Title: prp5, Pre-mRNA-splicing factor prp5, Schizosaccharomyces pombe

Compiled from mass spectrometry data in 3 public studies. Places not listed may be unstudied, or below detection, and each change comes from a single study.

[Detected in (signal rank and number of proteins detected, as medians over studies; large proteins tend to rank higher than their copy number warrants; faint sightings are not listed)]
- cultured cells | #1500 of 3600 (1 study)

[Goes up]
- thiamine (4 h, slp1 repression) vs 0 h [fission yeast p41-nmt1:slp1 cells grown in EMM]: 1.6× (n=4)
- thiamine (5 h, slp1 repression) vs 0 h [fission yeast p41-nmt1:slp1 cells grown in EMM]: 1.7× (n=4)

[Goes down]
- phosphate-free medium for 8 h vs before starvation [Schizosaccharomyces pombe whole-cell lysates]: 1.4×
- phosphate-free medium for 12 h vs before starvation [Schizosaccharomyces pombe whole-cell lysates]: 1.5×
- phosphate-free medium for 24 h vs before starvation [Schizosaccharomyces pombe whole-cell lysates]: 1.5×